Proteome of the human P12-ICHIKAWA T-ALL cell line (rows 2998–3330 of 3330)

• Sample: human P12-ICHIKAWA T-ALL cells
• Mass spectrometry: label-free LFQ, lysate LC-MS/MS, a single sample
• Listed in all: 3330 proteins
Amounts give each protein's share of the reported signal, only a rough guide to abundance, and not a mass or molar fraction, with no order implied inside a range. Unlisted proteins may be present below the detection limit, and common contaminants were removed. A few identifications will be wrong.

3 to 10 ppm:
Gene name,Protein name
AATF,Protein AATF
ACADS,"Short-chain specific acyl-CoA dehydrogenase, mitochondrial"
ACBD6,Acyl-CoA-binding domain-containing protein 6
ACOT1/ACOT2,Acyl-coenzyme A thioesterase 1
ACOT8,Acyl-coenzyme A thioesterase 8
AGO3/AGO4,Protein argonaute-3
AKT1,RAC-alpha serine/threonine-protein kinase
AMFR,E3 ubiquitin-protein ligase AMFR
ANAPC5,Anaphase-promoting complex subunit 5
ANKRD46,Ankyrin repeat domain-containing protein 46
ANLN,Anillin
APOL2,Apolipoprotein L2
ARAP1,"Arf-GAP with Rho-GAP domain, ANK repeat and PH domain-containing protein 1"
ARFIP2,Arfaptin-2
ARHGAP35,Rho GTPase-activating protein 35
ARID1B,AT-rich interactive domain-containing protein 1B
ARID3B,AT-rich interactive domain-containing protein 3B
ARK2N,Protein ARK2N
ARL2BP,ADP-ribosylation factor-like protein 2-binding protein
ASPSCR1,Tether containing UBX domain for GLUT4
ASS1,Argininosuccinate synthase
ATAD5,ATPase family AAA domain-containing protein 5
ATF7,Cyclic AMP-dependent transcription factor ATF-7
BAG4,BAG family molecular chaperone regulator 4
BARGIN,Bargin
BAZ2A,Bromodomain adjacent to zinc finger domain protein 2A
BET1,BET1 homolog
BRAP,BRCA1-associated protein
BRAT1,Integrator complex assembly factor BRAT1
BRD1,Bromodomain-containing protein 1
BROX,BRO1 domain-containing protein BROX
BUD23,18S rRNA (guanine-N(7))-methyltransferase
C17orf75,Protein Njmu-R1
C19orf53,Leydig cell tumor 10 kDa protein homolog
CAAP1,Caspase activity and apoptosis inhibitor 1
CAPN7,Calpain-7
CBX2,Chromobox protein homolog 2
CCDC59,Thyroid transcription factor 1-associated protein 26
CCNB2,G2/mitotic-specific cyclin-B2
CDK4,Cyclin-dependent kinase 4
CDK7/DCLK3,Cyclin-dependent kinase 7
CEP170/CEP170P1,Centrosomal protein of 170 kDa
CHUK,Inhibitor of nuclear factor kappa-B kinase subunit alpha
CLSPN,Claspin
COG3,Conserved oligomeric Golgi complex subunit 3
COG4,Conserved oligomeric Golgi complex subunit 4
COMMD2,COMM domain-containing protein 2
COQ9,"Ubiquinone biosynthesis protein COQ9, mitochondrial"
COX7A2L,"Cytochrome c oxidase subunit 7A2-like, mitochondrial"
CREBBP,CREB-binding protein
CRIPT,Cysteine-rich PDZ-binding protein
CWC22,Pre-mRNA-splicing factor CWC22 homolog
CXCR4,C-X-C chemokine receptor type 4
CXXC1,CXXC-type zinc finger protein 1
DCAF8,DDB1- and CUL4-associated factor 8
DCAKD,Dephospho-CoA kinase domain-containing protein
DCTN5,Dynactin subunit 5
DCTN6,Dynactin subunit 6
DDX55,ATP-dependent RNA helicase DDX55
DHX35,Probable ATP-dependent RNA helicase DHX35
DHX37,Probable ATP-dependent RNA helicase DHX37
DHX40,Probable ATP-dependent RNA helicase DHX40
DHX57,Putative ATP-dependent RNA helicase DHX57
DIAPH3,Protein diaphanous homolog 3
DLGAP4,Disks large-associated protein 4
DMXL1,DmX-like protein 1
DNAJB14,DnaJ homolog subfamily B member 14
DNAJC10,DnaJ homolog subfamily C member 10
DNM1,Dynamin-1
DPP7,Dipeptidyl peptidase 2
DSCC1,Sister chromatid cohesion protein DCC1
DYNC1LI2,Cytoplasmic dynein 1 light intermediate chain 2
EARS2,"Nondiscriminating glutamyl-tRNA synthetase EARS2, mitochondrial"
ECD,Protein ecdysoneless homolog
ECPAS,Proteasome adapter and scaffold protein ECM29
EIF2D,Eukaryotic translation initiation factor 2D
EIF4ENIF1,Eukaryotic translation initiation factor 4E transporter
ELP5,Elongator complex protein 5
EMC7,Endoplasmic reticulum membrane protein complex subunit 7
ENAH,Protein enabled homolog
ERCC3,General transcription and DNA repair factor IIH helicase/translocase subunit XPB
ERLEC1,Endoplasmic reticulum lectin 1
ERLIN2,Erlin-2
ESCO2,N-acetyltransferase ESCO2
FAHD2A,"Oxaloacetate tautomerase FAHD2A, mitochondrial"
FAM111A,Serine protease FAM111A
FAM120B,Constitutive coactivator of peroxisome proliferator-activated receptor gamma
FAM91A1,Protein FAM91A1
FNBP4,Formin-binding protein 4
FOCAD,Focadhesin
FOXRED1,FAD-dependent oxidoreductase domain-containing protein 1
FPGS,"Folylpolyglutamate synthase, mitochondrial"
FRA10AC1,Protein FRA10AC1
FTSJ1,tRNA (cytidine(32)/guanosine(34)-2'-O)-methyltransferase
FYN,Tyrosine-protein kinase Fyn
GADD45GIP1,Large ribosomal subunit protein mL64
GPN3,GPN-loop GTPase 3
GRK3,G protein-coupled receptor kinase 3
GTF2H2C/GTF2H2,General transcription factor IIH subunit 2-like protein
GTPBP10,GTP-binding protein 10
GTSE1,G2 and S phase-expressed protein 1
HAUS3,HAUS augmin-like complex subunit 3
HEATR5B,HEAT repeat-containing protein 5B
HECTD1,E3 ubiquitin-protein ligase HECTD1
HECTD3,E3 ubiquitin-protein ligase HECTD3
INPP5B,"Type II inositol 1,4,5-trisphosphate 5-phosphatase"
INTS10,Integrator complex subunit 10
INTS2,Integrator complex subunit 2
INTS4,Integrator complex subunit 4
INTS5,Integrator complex subunit 5
KATNA1/KATNAL1,Katanin p60 ATPase-containing subunit A1
KDM3A,Lysine-specific demethylase 3A
KIAA2013,Uncharacterized protein KIAA2013
KLC4,Kinesin light chain 4
KNTC1,Kinetochore-associated protein 1
LCLAT1,Lysocardiolipin acyltransferase 1
LDAH,Lipid droplet-associated hydrolase
LIMA1,LIM domain and actin-binding protein 1
LRPAP1,Alpha-2-macroglobulin receptor-associated protein
LRRC42,Leucine-rich repeat-containing protein 42
MAU2,MAU2 chromatid cohesion factor homolog
MBD1,Methyl-CpG-binding domain protein 1
MCM3AP,Germinal-center associated nuclear protein
MED24,Mediator of RNA polymerase II transcription subunit 24
MEF2D/MEF2C,Myocyte-specific enhancer factor 2D
METTL15,12S rRNA N(4)-cytidine methyltransferase METTL15
MGA,MAX gene-associated protein
MIS12,Protein MIS12 homolog
MLKL,Mixed lineage kinase domain-like protein
MMS22L,Protein MMS22-like
MPG,DNA-3-methyladenine glycosylase
MPHOSPH8,M-phase phosphoprotein 8
MRGBP,MRG/MORF4L-binding protein
MRM3,"rRNA methyltransferase 3, mitochondrial"
MRPL28,Large ribosomal subunit protein bL28m
MRPL44,Large ribosomal subunit protein mL44
MRPL55,Large ribosomal subunit protein mL55
MRPS18A,Large ribosomal subunit protein mL66
MT-ND4,NADH-ubiquinone oxidoreductase chain 4
MT2A/MT1M/MT1X/…,Metallothionein-2
MTMR6,"Phosphatidylinositol-3,5-bisphosphate 3-phosphatase MTMR6"
MTR,Methionine synthase
MYB,Transcriptional activator Myb
MYO1B/MYO1A,Unconventional myosin-Ib
NDUFC2/NDUFC2-KCTD14,NADH dehydrogenase [ubiquinone] 1 subunit C2
NFATC1,"Nuclear factor of activated T-cells, cytoplasmic 1"
NFKBIB,NF-kappa-B inhibitor beta
NFXL1,NF-X1-type zinc finger protein NFXL1
NOL8,Nucleolar protein 8
NOM1,Nucleolar MIF4G domain-containing protein 1
NOTCH1,Neurogenic locus notch homolog protein 1
NUBP1/ADGB,Cytosolic Fe-S cluster assembly factor NUBP1
ORAI1,Calcium release-activated calcium channel protein 1
OSBPL3,Oxysterol-binding protein-related protein 3
OVCA2,Esterase OVCA2
OXA1L,Mitochondrial inner membrane protein OXA1L
PACS1,Phosphofurin acidic cluster sorting protein 1
PAN3,PAN2-PAN3 deadenylation complex subunit PAN3
PATL1,Protein PAT1 homolog 1
PAXX,Protein PAXX
PBX2/PBX1/PBX3/…,Pre-B-cell leukemia transcription factor 2
PCF11,Pre-mRNA cleavage complex 2 protein Pcf11
PCK2/PCK1,"Phosphoenolpyruvate carboxykinase [GTP], mitochondrial"
PDPK1/PDPK2P,3-phosphoinositide-dependent protein kinase 1
PEX11B,Peroxisomal membrane protein 11B
PEX14,Peroxisomal membrane protein PEX14
PHRF1,PHD and RING finger domain-containing protein 1
PI4KB,Phosphatidylinositol 4-kinase beta
PIK3C3,Phosphatidylinositol 3-kinase catalytic subunit type 3
PIKFYVE,1-phosphatidylinositol 3-phosphate 5-kinase
PINX1/SOX7,PIN2/TERF1-interacting telomerase inhibitor 1
PJA2,E3 ubiquitin-protein ligase Praja-2
PLCG2,"1-phosphatidylinositol 4,5-bisphosphate phosphodiesterase gamma-2"
PLPP1,Phospholipid phosphatase 1
PLS3,Plastin-3
PNISR,Arginine/serine-rich protein PNISR
POR,NADPH--cytochrome P450 reductase
PPFIA1,Liprin-alpha-1
PPOX,Protoporphyrinogen oxidase
PPP1R13L,RelA-associated inhibitor
PPP4R1,Serine/threonine-protein phosphatase 4 regulatory subunit 1
PRC1,Protein regulator of cytokinesis 1
PRCP,Lysosomal Pro-X carboxypeptidase
PREPL,Prolyl endopeptidase-like
PRKCI,Protein kinase C iota type
PRPF39,Pre-mRNA-processing factor 39
PRR12,Proline-rich protein 12
PRUNE1,Exopolyphosphatase PRUNE1
PSD4,PH and SEC7 domain-containing protein 4
PSME4,Proteasome activator complex subunit 4
PTER,N-acetyltaurine hydrolase
PTPRA,Receptor-type tyrosine-protein phosphatase alpha
PTTG1IP,Pituitary tumor-transforming gene 1 protein-interacting protein
PYCR1,"Pyrroline-5-carboxylate reductase 1, mitochondrial"
RAB22A/RAB31,Ras-related protein Rab-22A
RABEP2,Rab GTPase-binding effector protein 2
RABGEF1,Rab5 GDP/GTP exchange factor
RAI1,Retinoic acid-induced protein 1
RBM15B,Putative RNA-binding protein 15B
RBM5,RNA-binding protein 5
RCHY1,RING finger and CHY zinc finger domain-containing protein 1
RCOR3,REST corepressor 3
RFT1,Man(5)GlcNAc(2)-PP-dolichol translocation protein RFT1
RFXAP,Regulatory factor X-associated protein
RNF167,E3 ubiquitin-protein ligase RNF167
RPP25L,Ribonuclease P protein subunit p25-like protein
RRAS2,Ras-related protein R-Ras2
RUSF1,RUS family member 1
RWDD4,RWD domain-containing protein 4
SAMD9/SAMD9L,Sterile alpha motif domain-containing protein 9
SEC11C,Signal peptidase complex catalytic subunit SEC11C
SELPLG,P-selectin glycoprotein ligand 1
SEPTIN11,Septin-11
SHC1/SHC2,SHC-transforming protein 1
SIRT5,"NAD-dependent protein deacylase sirtuin-5, mitochondrial"
SLC35E1,Solute carrier family 35 member E1
SMAD1/SMAD5,Mothers against decapentaplegic homolog 1
SMG1,Serine/threonine-protein kinase SMG1
SMIM20,Small integral membrane protein 20
SMYD2,N-lysine methyltransferase SMYD2
SORL1,Sortilin-related receptor
SP110,Sp110 nuclear body protein
SP3,Transcription factor Sp3
SPTY2D1,Protein SPT2 homolog
SQLE,Squalene monooxygenase
SRFBP1,Serum response factor-binding protein 1
STX8,Syntaxin-8
SUN1,SUN domain-containing protein 1
TAF6,Transcription initiation factor TFIID subunit 6
TARBP1,tRNA (guanosine(18)-2'-O)-methyltransferase TARBP1
TARBP2,RISC-loading complex subunit TARBP2
TBC1D10A,TBC1 domain family member 10A
TBC1D13,TBC1 domain family member 13
TCEAL4,Transcription elongation factor A protein-like 4
TDP1,Tyrosyl-DNA phosphodiesterase 1
TFDP2,Transcription factor Dp-2
TGS1,Trimethylguanosine synthase
THADA,tRNA (32-2'-O)-methyltransferase regulator THADA
TKFC,Triokinase/FMN cyclase
TMED1,Transmembrane emp24 domain-containing protein 1
TMED3,Transmembrane emp24 domain-containing protein 3
TNFRSF8,Tumor necrosis factor receptor superfamily member 8
TNRC6B,Trinucleotide repeat-containing gene 6B protein
TNRC6C/TNRC6A,Trinucleotide repeat-containing gene 6C protein
TOPBP1,DNA topoisomerase 2-binding protein 1
TRAFD1,TRAF-type zinc finger domain-containing protein 1
TRAPPC5,Trafficking protein particle complex subunit 5
TRIM26,Tripartite motif-containing protein 26
TRIM27,Zinc finger protein RFP
TRIM56,E3 ubiquitin-protein ligase TRIM56
TRIM65,E3 ubiquitin-protein ligase TRIM65
TRMT1,tRNA (guanine(26)-N(2))-dimethyltransferase
TSPAN14,Tetraspanin-14
TTC5,Tetratricopeptide repeat protein 5
TTF2,Transcription termination factor 2
TTI2,TELO2-interacting protein 2
TUBGCP4,Gamma-tubulin complex component 4
TUT4,Terminal uridylyltransferase 4
UBAC2,Ubiquitin-associated domain-containing protein 2
UBASH3B,Ubiquitin-associated and SH3 domain-containing protein B
UBR2,E3 ubiquitin-protein ligase UBR2
UCKL1,Uridine-cytidine kinase-like 1
UPF3B,Regulator of nonsense transcripts 3B
USP1,Ubiquitin carboxyl-terminal hydrolase 1
USP3,Ubiquitin carboxyl-terminal hydrolase 3
UTP3,Something about silencing protein 10
VPS45,Vacuolar protein sorting-associated protein 45
VRK2,Serine/threonine-protein kinase VRK2
WDR11,WD repeat-containing protein 11
WEE1,Wee1-like protein kinase
XPO4,Exportin-4
YEATS4,YEATS domain-containing protein 4
YPEL5,Protein yippee-like 5
YTHDC2,3'-5' RNA helicase YTHDC2
ZBTB21,Zinc finger and BTB domain-containing protein 21
ZC3H7B,Zinc finger CCCH domain-containing protein 7B
ZFAND6,AN1-type zinc finger protein 6
ZMYM2,Zinc finger MYM-type protein 2
ZNF24,Zinc finger protein 24
ZNF280C/ZNF280D/ZNF280B,Zinc finger protein 280C
ZNF281,Zinc finger protein 281
ZNF451,E3 SUMO-protein ligase ZNF451
ZNG1A/ZNG1B/ZNG1E/…,Zinc-regulated GTPase metalloprotein activator 1A

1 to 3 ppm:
Gene,Protein
A1BG,Alpha-1B-glycoprotein
ACSL6,Long-chain-fatty-acid--CoA ligase 6
AHDC1,Transcription factor Gibbin
AMD1,S-adenosylmethionine decarboxylase proenzyme
BANP,Protein BANP
BORCS6,BLOC-1-related complex subunit 6
C16orf87,UPF0547 protein C16orf87
CCNL1,Cyclin-L1
CIZ1,Cip1-interacting zinc finger protein
CSNK1G2/CSNK1G3,Casein kinase I isoform gamma-2
DDX31,ATP-dependent DNA helicase DDX31
FCHSD2,F-BAR and double SH3 domains protein 2
HASPIN,Serine/threonine-protein kinase haspin
INPP5K,Inositol polyphosphate 5-phosphatase K
IRAK1,Interleukin-1 receptor-associated kinase 1
KMT2D,Histone-lysine N-methyltransferase 2D
LRRC41,Leucine-rich repeat-containing protein 41
LUZP1,Leucine zipper protein 1
MECR,"Enoyl-[acyl-carrier-protein] reductase, mitochondrial"
MORF4L2,Mortality factor 4-like protein 2
MTMR2,"Phosphatidylinositol-3,5-bisphosphate 3-phosphatase MTMR2"
NAA30,N-alpha-acetyltransferase 30
NDUFA11,NADH dehydrogenase [ubiquinone] 1 alpha subcomplex subunit 11
POMGNT2,"Protein O-linked-mannose beta-1,4-N-acetylglucosaminyltransferase 2"
RFTN1,Raftlin
RIC8B,Chaperone Ric-8B
RXRB/RXRA,Retinoic acid receptor RXR-beta
SETD2,Histone-lysine N-methyltransferase SETD2
SHPRH,E3 ubiquitin-protein ligase SHPRH
STX18,Syntaxin-18
TMEM70,"Transmembrane protein 70, mitochondrial"
TOP3B,DNA topoisomerase 3-beta-1
TWF1,Twinfilin-1
TYW3,tRNA wybutosine-synthesizing protein 3 homolog
WDR7,WD repeat-containing protein 7
WDTC1,WD and tetratricopeptide repeats protein 1
ZBTB8OS,Protein archease
ZCRB1,Zinc finger CCHC-type and RNA-binding motif-containing protein 1
ZFC3H1,Zinc finger C3H1 domain-containing protein
ZNF146,Zinc finger protein OZF
ZNF217/ZNF516/ZNF536,Zinc finger protein 217
ZNF292,Zinc finger protein 292
ZNF512B,Zinc finger protein 512B
ZNF574,Zinc finger protein 574
ZNF787,Zinc finger protein 787

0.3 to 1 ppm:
Gene name,Protein
ERCC4,DNA repair endonuclease XPF
FAM234A,Protein FAM234A
KAT2A,Histone acetyltransferase KAT2A
TANGO6,Transport and Golgi organization protein 6 homolog
ZNF691,Zinc finger protein 691